# Sus scrofa chitinase (CHIA) [I3LL32]

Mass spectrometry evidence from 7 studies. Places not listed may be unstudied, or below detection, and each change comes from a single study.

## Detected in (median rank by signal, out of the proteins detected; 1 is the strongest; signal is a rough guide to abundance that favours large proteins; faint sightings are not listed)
- blood plasma | rank 620 of 1000 (1 study)
- stomach fundus | rank 1400 of 2400 (1 study)
- pancreatic ductal organoids | rank 2800 of 8300 (1 study)
- lung | rank 2800 of 6100 (1 study)
- lung | rank 2400 of 4600 (1 study)

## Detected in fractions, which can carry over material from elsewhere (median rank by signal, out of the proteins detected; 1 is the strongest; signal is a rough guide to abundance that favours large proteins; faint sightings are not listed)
- gastric parietal cells, stimulation-associated vesicles | rank 240 of 2400 (1 study)
- gastric parietal cells, tubulovesicles | rank 350 of 2400 (1 study)

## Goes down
- meningitis caused by Streptococcus suis vs healthy [saliva of weaned male Large White piglets]: 1.5x (n=10)